A0A287RG91 (Uncharacterized protein) in Hordeum vulgare

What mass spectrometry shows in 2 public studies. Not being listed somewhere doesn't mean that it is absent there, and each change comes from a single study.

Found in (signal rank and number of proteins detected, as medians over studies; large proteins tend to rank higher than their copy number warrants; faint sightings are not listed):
root tip	#1500 of 3900 (1 study)
root	#1200 of 1900 (1 study)
shoot	#1200 of 1800 (1 study)